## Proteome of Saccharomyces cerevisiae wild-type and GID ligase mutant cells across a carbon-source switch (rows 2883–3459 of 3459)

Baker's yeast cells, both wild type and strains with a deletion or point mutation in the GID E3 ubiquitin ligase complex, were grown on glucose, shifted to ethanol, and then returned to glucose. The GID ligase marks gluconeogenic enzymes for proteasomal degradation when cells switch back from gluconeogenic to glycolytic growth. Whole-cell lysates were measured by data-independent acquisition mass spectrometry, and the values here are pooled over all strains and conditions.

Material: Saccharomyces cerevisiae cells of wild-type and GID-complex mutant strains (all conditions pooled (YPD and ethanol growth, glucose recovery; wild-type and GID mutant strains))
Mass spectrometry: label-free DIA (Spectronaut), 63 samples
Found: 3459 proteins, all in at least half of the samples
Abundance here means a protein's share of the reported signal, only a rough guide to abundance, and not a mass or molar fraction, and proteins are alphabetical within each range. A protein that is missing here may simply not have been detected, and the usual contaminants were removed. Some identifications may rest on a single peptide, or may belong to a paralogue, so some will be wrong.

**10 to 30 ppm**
ABZ1
ABZ2
ACF4
ADD37
AEP2
AIM32
AIM34
ALG13
ALY1
ANR2
ANT1
ANY1
APL1
APL3
APS2
ARL3
ASG1
ASM4
AST1
ATG20
ATH1
ATO2
AVT3
BAP2
BAP3
BEM4
BLM10
BNI1
BNI4
BOI1
BOL1
BRE2
BSP1
BUD14
BUD3
BUL1
BUR2
CAK1
CCL1
CFT1
CMR1
CNM67
COG1
COG2
COQ4
COX17
CPD1
CRZ1
CTK1
CTK3
CTO1
CWC15
DGA1
DIP5
DPB2
DRS2
DUF1
DUR1,2
EAF3
ECI1
ECM32
ENV7
EOS1
ERV15
FAL1
FCP1
FLC3
FMP32
FMP42
FMT1
FOB1
FZF1
GCN5
GEA1
GEM1
GIS1
GNT1
GPC1
GPN3
GRX8
GTR1
GYL1
GYP1
GYP6
HBT1
HDA3
HSF1
HSH155
HST1
HUL5
HYM1
ICE2
IDS2
IKI1
IML1
INM2
INP54
IOC4
IPI1
ISA1
IST1
ITC1
ITR1
JIP4
KCS1
KSP1
LAA1
LAM5
LAM6
LDB19
LIP2
LSM8
MAG1
MCM7
MED1
MED4
MED8
MEH1
MEP1
MIT1
MLF3
MMT1
MNL2
MPC3
MPE1
MPO1
MRH4
MRP10
MRPL16
MRPL27
MRPL31
MRX3
MSB1
MSE1
MSH6
MSK1
MSL5
MST1
MVP1
MZM1
NAB6
NBP35
NCS2
NEO1
NGL3
NMA2
NMD2
NPR1
OCA2
OCT1
OPY1
OSH3
OYE3
PAP2
PDE1
PDR1
PEP3
PEP8
PER33
PET54
PEX1
PEX6
PFF1
PHO4
PHO5
PKC1
PKH1
PKH2
PKH3
PKP1
PKP2
PMT7
PNT1
POC4
POL12
POL3
POL32
POP1
POP5
PRK1
PRP3
PRP4
PRP46
PRP8
PRP9
PRR1
PRY1
PSR1
PSY4
PTC4
PUN1
QDR2
RAD1
RAD10
RAD3
RAD5
RAD53
RAM1
RCY1
RER2
RGC1
RIB1
RIB2
RMD8
RMR1
ROD1
ROM2
RPB3
RPC53
RQT4
RSC1
RSC3
RSE1
RTG1
RXT3
SAC7
SAM35
SAM37
SAP30
SAT4
SCT1
SDS3
SEC2
SEC20
SEC39
SEF1
SEN1
SET2
SET3
SKN7
SKT5
SKY1
SLO1
SNF2
SNF5
SNF6
SNT1
SOG2
SOK1
SPC42
SPE1
SRB4
SRN2
SRO7
SSF1
SSL1
SSL2
SSU72
STE12
STE6
SUA7
SYF2
TAF1
TAF4
TAF9
TAH11
TCM62
TFB2
TFB5
TFB6
TFC4
TGL4
THO2
TIP20
TMC1
TMN2
TNA1
TOD6
TRI1
TRM10
TRM11
TVP38
TY1B-PR2
TY2A-LR1/TY2A-F/TY2A-GR2/…
TYW3
UBP10
UBP12
UBP13
UBP8
UBP9
UTP6
VHS2
VNX1
VPS51
VPS53
VTC5
YBP2
YDL183C
YDR222W
YEL043W
YER034W
YFH7
YFR045W
YGL114W
YGL117W
YGL140C
YGL185C
YHR122W
YIL055C
YKL187C
YLR108C
YLR326W
YLR352W
YLR419W
YMR087W
YMR102C
YMR160W
YNL050C
YOL107W
YOS9
YPK3
YPL113C
YPR114W
YSH1
YTA7

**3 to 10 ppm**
ADA2
AEP1
AGE1
AIM25
AIR1
ARG2
ARG82
ARP6
ASK1
ATG17
ATP23
AUR1
AZF1
BCD1
BEM3
BIG1
BMT6
BPT1
BRF1
BRN1
BTS1
BUD13
BUD2
BUD31
BUD4
BUL2
CBP2
CDC16
CDC4
CLF1
COG5
COG7
CTM1
CUS1
CUZ1
CWC22
CWC27
DHR2
DIE2
DIG2
DMA1
DOC1
DUO1
ECM25
ECM30
ECT1
EFM2
ENV9
ERG7
EXG2
FAR11
FCF1
FKH2
FMS1
FTH1
FUN26
FYV10
FZO1
GAB1
GEP4
GLG1
GPB1
GPX1
GUF1
HAP1
HAP2
HFI1
HIT1
HPC2
HSH49
HSV2
IFM1
INA17
INP52
IRC25
JJJ1
KCC4
LEU3
LGE1
LOT6
LRS4
LST8
MBP1
MBR1
MED6
MET3
MET4
MGA2
MKS1
MMM1
MNT3
MOB2
MRC1
MRE11
MRX10
MSC2
MSR1
MSS18
MSS4
MTM1
MTO1
NGL2
NNF2
NOP19
NPP1
NPR2
NPR3
NST1
OAF1
OCA5
OKP1
OPI1
ORC3
OSW7
PCF11
PCL6
PDC2
PDE2
PEA2
PET112
PEX13
PEX5
PGA1
PGS1
PIB1
PPZ2
PRM4
PRP6
PSK2
PXL1
QRI7
RAD18
RAD51
RAD52
RBS1
RCN1
RDH54
RDS2
RGA2
RGT1
RIC1
RKM1
RPO41
RRD2
RRT6
RSM22
RTP1
RTS2
SAN1
SAP1
SCY1
SDH6
SFL1
SGF73
SHE9
SIR4
SIW14
SIZ1
SKN1
SKO1
SLM5
SMC4
SNF11
SNP1
SNU71
SNX41
SPC19
SPC25
SPO14
SPP41
SQS1
SRB5
SRB6
SSK2
SST2
STE13
STE18
STR3
SWI1
SWI4
SWR1
SYG1
TAF11
TAF3
TAF7
TDA1
TEL2
TFC6
TFC8
TGS1
TMN3
TOF2
TPC1
TPT1
TRS120
TRS130
TRS20
TRS33
TRS85
UBP7
UBX3
UFO1
UME6
UNG1
URH1
VAM3
VAM6
VID24
VID28
VMA22
VPH2
VPS16
VPS64
VPS9
VSB1
XDJ1
YAF9
YAP1801
YAP1802
YAP3
YBL059W
YBL086C
YBR242W
YCR043C
YDL199C
YDR239C
YDR286C
YER137C
YGR237C
YHC1
YHR202W
YIL077C
YJR124C
YKL075C
YLL032C
YLR001C
YLR118C
YMR130W
YNL320W
YOR022C
YOR238W
YTA6
ZDS1
ZRT3

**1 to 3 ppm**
AXL2
CTF18
CUE2
EAF1
FPS1
JHD2
KIP3
LAM1
MCP2
MLH1
MSH3
PEP7
RAD2
ROX1
STP3
TTI1
VPS3
YEH2